Bordetella pertussis Tohama I culture supernatant: rplN 5′-UTR mutant JN1 versus wild type

JN1 is a Tohama I derivative with a single-base change upstream of rplN. The change boosts transcription of a ribosomal protein operon and of rpoA, which encodes the RNA polymerase alpha subunit. Proteins secreted into the medium by JN1 and by wild-type bacteria grown in Stainer-Scholte medium were precipitated from cell-free supernatants and compared. Most major B. pertussis toxins and adhesins are under control of the BvgA/BvgS system.

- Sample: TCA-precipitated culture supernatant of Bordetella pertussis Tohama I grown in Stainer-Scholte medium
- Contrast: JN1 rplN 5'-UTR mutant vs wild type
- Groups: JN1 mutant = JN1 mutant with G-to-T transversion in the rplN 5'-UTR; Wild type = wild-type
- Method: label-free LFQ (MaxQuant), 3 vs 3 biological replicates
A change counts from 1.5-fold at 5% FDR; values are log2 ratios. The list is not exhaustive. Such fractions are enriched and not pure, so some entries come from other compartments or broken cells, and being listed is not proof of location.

Of 698 proteins tested, 73 were higher and 100 lower in “JN1 mutant” than in “Wild type”.

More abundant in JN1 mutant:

| Gene | Protein | Log2 ratio | Replicates agreeing |
| --- | --- | --- | --- |
| BP3756 | Putative exported protein OS | +2.8 | 3/3 |
| BP2425 | Putative exported protein OS | +2.4 | 3/3 |
| BP3501 | Putative exported protein OS | +2.0 | 3/3 |
| BP2271 | Putative regulatory lipoprotein OS | +2.0 | 3/3 |
| BP2671 | Putative exported protein OS | +1.9 | 3/3 |
| BP3744 | Cytochrome c oxidase subunit 2 OS | +1.8 | 3/3 |
| BP3440 | Putative exported protein OS | +1.7 | 3/3 |
| BP2873 | Putative exported protein OS | +1.6 | 3/3 |
| BP2090 | Putative ABC-transporter substrate-binding protein OS | +1.6 | 3/3 |
| BP3481 | Putative exported protein OS | +1.5 | 3/3 |
| BP2352 | Putative periplasmic substrate-binding transport protein OS | +1.5 | 3/3 |
| livJ | Leu/ile/val-binding protein OS | +1.4 | 3/3 |
| BP2692 | ABC-transport protein, solute-binding component OS | +1.2 | 3/3 |
| BP0301 | Putative ABC transporter substrate binding protein OS | +1.2 | 3/3 |
| BP1531 | Putative arginase OS | +1.2 | 3/3 |
| BP3568 | Putative exported protein OS | +1.2 | 3/3 |
| BP0913 | Putative exported protein OS | +1.2 | 3/3 |
| BP3831 | Putative ABC transporter periplasmic amino acid-binding protein OS | +1.1 | 3/3 |
| BP0622 | Putative leu/ile/val-binding protein OS | +1.1 | 3/3 |
| BP1358 | Putative exported protein OS | +1.1 | 3/3 |
| cpoB | Putative periplasmic protein OS | +1.1 | 3/3 |
| infA2 | Translation initiation factor IF-1 2 | +1.1 | 3/3 |
| BP3237 | Putative binding-protein-dependent transport protein (Periplasmic) OS | +1.1 | 3/3 |
| BP3454 | Putative lipoprotein OS | +1.1 | 3/3 |
| BP3434 | Putative exported protein OS | +1.0 | 3/3 |
| BP2915 | Putative exported protein OS | +1.0 | 3/3 |
| BP3063 | Putative aminohydrolase OS | +1.0 | 2/2 |
| BP3159 | Putative extracellular solute-binding protein OS | +1.0 | 3/3 |
| BP0387 | Putative exported protein OS | +1.0 | 3/3 |
| BP2068 | Putative exported protein OS | +0.9 | 3/3 |
| BP1532 | Putative amino acid-binding periplasmic protein OS | +0.9 | 3/3 |
| adhI | S-(hydroxymethyl)glutathione dehydrogenase OS | +0.9 | 3/3 |
| BP1667 | Putative exported protein OS | +0.9 | 3/3 |
| BP0664 | Putative exported protein OS | +0.9 | 3/3 |
| BP2418 | Putative ABC transport protein, substrate-binding component OS | +0.9 | 3/3 |
| BP1211 | Putative exported protein OS | +0.9 | 3/3 |
| BP2293 | Putative solute-binding transport protein (Periplasmic) OS | +0.9 | 3/3 |
| BP2661 | Putative exported protein OS | +0.9 | 3/3 |
| BP2963 | Putative exported solute binding protein OS | +0.8 | 3/3 |
| BP0334 | Putative exported protein OS | +0.8 | 3/3 |
| ompA | Outer membrane protein A OS | +0.8 | 3/3 |
| BP2116 | Putative exported protein OS | +0.8 | 3/3 |
| BP1561 | Putative exported protein OS | +0.8 | 3/3 |
| BP3819 | Copper resistance protein NlpE | +0.8 | 3/3 |
| bipA | Putative outer membrane ligand binding protein OS | +0.8 | 3/3 |
| BP3862 | Putative extracellular solute-binding protein OS | +0.8 | 3/3 |
| BP0558 | Amino acid-binding periplasmic protein OS | +0.8 | 3/3 |
| pyrB | Aspartate transcarbamoylase OS | +0.8 | 3/3 |
| BP1506 | Putative exported protein OS | +0.8 | 3/3 |
| BP0561 | Putative exported protein OS | +0.8 | 3/3 |
| BP1852 | Putative glutamine-binding periplasmic protein OS | +0.7 | 3/3 |
| BP1850 | Putative exported protein OS | +0.7 | 3/3 |
| BP3827 | Putative exported protein OS | +0.7 | 3/3 |
| BP2348 | Putrescine-binding periplasmic protein OS | +0.7 | 3/3 |
| BP0250 | Putative exported protein OS | +0.7 | 3/3 |
| BP2616 | ABC transport protein, periplasmic component OS | +0.7 | 3/3 |
| BP1900 | Putative exported protein OS | +0.7 | 3/3 |
| BP1920 | Putative exported protein OS | +0.7 | 3/3 |
| BP2757 | Putative cold-shock protein OS | +0.7 | 3/3 |
| BP1569 | Putative lipoprotein OS | +0.7 | 3/3 |
| surA | Chaperone SurA | +0.7 | 3/3 |
| BP1907 | Putative exported protein OS | +0.7 | 3/3 |
| BP0454 | Putative exported protein OS | +0.7 | 3/3 |
| BP3802 | Putative extracellular solute-binding protein OS | +0.7 | 3/3 |
| BP2653 | Putative exported protein OS | +0.6 | 3/3 |
| BP0237 | Putative exported protein OS | +0.6 | 3/3 |
| BP1605 | Putative iron binding protein OS | +0.6 | 3/3 |
| sbp | Sulfate-binding protein OS | +0.6 | 3/3 |
| BP0824 | Azurin | +0.6 | 3/3 |
| tpm | Thiopurine S-methyltransferase | +0.6 | 3/3 |
| BP3700 | Putative exported protein OS | +0.6 | 3/3 |
| BP3867 | Putative exported protein OS | +0.6 | 3/3 |

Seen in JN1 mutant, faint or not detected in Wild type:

| Gene | Name | Replicates detected |
| --- | --- | --- |
| BP1675 | Putative exported protein OS | 3/3 |

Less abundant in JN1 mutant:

| Gene | Protein name | Log2 ratio | Replicates agreeing |
| --- | --- | --- | --- |
| bopD | Putative outer protein D OS | -12.0 | 2/2 |
| ptxD | Pertussis toxin subunit 4 | -9.0 | 3/3 |
| ptxB | Pertussis toxin subunit 2 | -7.7 | 3/3 |
| ptxC | Pertussis toxin subunit 3 | -7.5 | 3/3 |
| vag8 | Autotransporter OS | -6.8 | 3/3 |
| fim2 | Serotype 2 fimbrial subunit | -6.5 | 3/3 |
| BP0500 | DUF3120 domain-containing protein | -6.4 | 3/3 |
| ptxA | Pertussis toxin subunit 1 | -6.2 | 3/3 |
| cya | Bifunctional hemolysin/adenylate cyclase | -6.2 | 3/3 |
| bsp22 | Putative secreted protein OS | -6.2 | 3/3 |
| tcfA | Tracheal colonization factor OS | -4.9 | 3/3 |
| BP2924 | Putative exported protein OS | -3.6 | 3/3 |
| bcr4 | Tetratricopeptide repeat protein | -3.1 | 2/2 |
| fhaL | Adhesin OS | -3.0 | 3/3 |
| bfrD | Probable TonB-dependent receptor BfrD | -2.9 | 3/3 |
| BP2231 | Putative exported protein OS | -2.8 | 3/3 |
| BP1252 | Putative exported protein OS | -2.6 | 3/3 |
| fhaS | Adhesin OS | -2.5 | 3/3 |
| brkA | BrkA autotransporter | -2.3 | 3/3 |
| sphB1 | Autotransporter subtilisin-like protease OS | -2.1 | 3/3 |
| BP2147 | Putative exported protein OS | -2.0 | 3/3 |
| BP1175 | Putative exported protein OS | -2.0 | 3/3 |
| rplI | Large ribosomal subunit protein bL9 | -2.0 | 3/3 |
| BP2226 | Anti-sigma factor antagonist OS | -1.9 | 2/2 |
| BP1205 | Polyketide cyclase / dehydrase and lipid transport | -1.9 | 2/2 |
| fhaB | Filamentous hemagglutinin | -1.6 | 3/3 |
| rlpA | Putative lipoprotein OS | -1.5 | 3/3 |
| dnt | Dermonecrotic toxin OS | -1.5 | 2/2 |
| fhaC | Filamentous hemagglutinin transporter protein FhaC | -1.5 | 3/3 |
| bvgA | Virulence factors putative positive transcription regulator BvgA | -1.4 | 3/3 |
| prn | Pertactin autotransporter | -1.4 | 3/3 |
| aroC | Chorismate synthase | -1.4 | 2/2 |
| folB | 7,8-dihydroneopterin aldolase OS | -1.4 | 2/2 |
| hflK | Putative membrane protein OS | -1.3 | 2/2 |
| BP0114 | Putative exported protein OS | -1.3 | 3/3 |
| BP1204 | TIM-barrel domain-containing protein | -1.2 | 3/3 |
| serB | Phosphoserine phosphatase OS | -1.2 | 2/2 |
| hisG | ATP phosphoribosyltransferase | -1.2 | 3/3 |
| BP0535 | Alkyl hydroperoxide reductase AhpD OS | -1.2 | 3/3 |
| fhaE | Protein FhaE | -1.1 | 3/3 |
| BP2936 | Putative exported protein OS | -1.0 | 3/3 |
| rplU | Large ribosomal subunit protein bL21 | -1.0 | 3/3 |
| BP2535 | Putative exported protein OS | -1.0 | 2/2 |
| BP0529 | Autotransporter OS | -1.0 | 3/3 |
| minE | Cell division topological specificity factor | -1.0 | 3/3 |
| thrS | Threonine--tRNA ligase | -0.9 | 3/3 |
| recA | Protein RecA | -0.9 | 3/3 |
| BP3037 | DM2 domain-containing protein | -0.9 | 3/3 |
| risA | Tresponse regulator protein OS | -0.9 | 3/3 |
| BP3084 | CobW C-terminal domain-containing protein | -0.9 | 3/3 |
| minD | Site-determining protein OS | -0.9 | 3/3 |
| odhA | 2-oxoglutarate dehydrogenase E1 component OS | -0.9 | 3/3 |
| BP1435 | Putative phosphoenolpyruvate synthase regulatory protein | -0.9 | 3/3 |
| BP1727 | Putative exported protein OS | -0.9 | 2/2 |
| Q7VUE7 | Polysaccharide biosynthesis protein OS | -0.9 | 3/3 |
| lpdA | Dihydrolipoyl dehydrogenase OS | -0.9 | 3/3 |
| fbp | Fructose-1,6-bisphosphatase class 1 | -0.8 | 3/3 |
| sspA | Stringent starvation protein A OS | -0.8 | 3/3 |
| rbfA | Ribosome-binding factor A | -0.8 | 3/3 |
| glmU | Bifunctional protein GlmU | -0.8 | 3/3 |
| tsf | Elongation factor Ts | -0.8 | 3/3 |
| nuoF | Respiratory-chain NADH dehydrogenase, 51 kDa subunit OS | -0.8 | 3/3 |
| rpsJ | Small ribosomal subunit protein uS10 | -0.8 | 3/3 |
| rpsA | 30S ribosomal protein S1 OS | -0.8 | 3/3 |
| ggt | Gamma-glutamyltranspeptidase OS | -0.8 | 3/3 |
| pgm | Phosphoglucomutase OS | -0.8 | 3/3 |
| dcd | dCTP deaminase | -0.8 | 3/3 |
| rpoP | Nitrogen regulatory IIA protein OS | -0.8 | 3/3 |
| BP1251 | Putative toxin OS | -0.8 | 2/2 |
| infB | Translation initiation factor IF-2 | -0.8 | 3/3 |
| rplA | Large ribosomal subunit protein uL1 | -0.7 | 3/3 |
| BP0410 | Putative universal stress protein OS | -0.7 | 3/3 |
| rpoB | DNA-directed RNA polymerase subunit beta | -0.7 | 3/3 |
| BP3559 | Cell division protein ZipA OS | -0.7 | 3/3 |
| ndk | Nucleoside diphosphate kinase | -0.7 | 3/3 |
| ahpD | Alkyl hydroperoxide reductase AhpD OS | -0.7 | 3/3 |
| nusB | Transcription antitermination protein NusB | -0.7 | 3/3 |
| BP3561 | Probable parvulin-type peptidyl-prolyl cis-trans isomerase | -0.7 | 3/3 |
| gcvT | Aminomethyltransferase | -0.7 | 3/3 |
| BP2841 | Putative short-chain dehydrogenase OS | -0.7 | 3/3 |
| nnrD | ADP-dependent (S)-NAD(P)H-hydrate dehydratase | -0.7 | 3/3 |
| nuoE | Respiratory-chain NADH dehydrogenase I, 24 kDa subunit OS | -0.7 | 3/3 |
| BP2916 | Nucleotide-binding protein BP2916 | -0.7 | 3/3 |
| prs | Ribose-phosphate pyrophosphokinase | -0.7 | 3/3 |
| BP0965 | Antioxidant protein OS | -0.7 | 3/3 |
| BP0782 | Putative exported protein OS | -0.7 | 3/3 |
| BP0205 | Putative exported protein OS | -0.6 | 3/3 |
| clpB | Chaperone protein ClpB | -0.6 | 3/3 |
| hemL | Glutamate-1-semialdehyde 2,1-aminomutase | -0.6 | 3/3 |
| fabI | Enoyl-[acyl-carrier-protein] reductase | -0.6 | 3/3 |
| groEL | Chaperonin GroEL | -0.6 | 3/3 |
| htpG | Chaperone protein HtpG | -0.6 | 3/3 |
| fimB | Chaperone protein FimB/FhaD | -0.6 | 3/3 |
| secB | Protein-export protein SecB | -0.6 | 3/3 |

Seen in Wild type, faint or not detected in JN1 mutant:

| Symbol | Protein | Replicates detected |
| --- | --- | --- |
| bopN | Putative outer protein N OS | 3/3 |
| bopB | Putative outer protein B OS | 3/3 |
| hslU | ATP-dependent protease ATPase subunit HslU | 3/3 |
| ompQ | Outer membrane porin protein OmpQ OS | 3/3 |
| BP2233 | Uncharacterized protein | 3/3 |
| tex | Protein tex | 3/3 |

The strongest decreases in the mutant's supernatant are in secreted virulence factors. These include pertussis toxin subunits S1 to S4, the type III secretion substrates BopD, Bsp22, BopN and BopB, adenylate cyclase toxin, serotype 2 fimbriae and the Vag8 and BrkA autotransporters. The proteins that rise in the mutant are mainly periplasmic solute-binding proteins and uncharacterized exported proteins.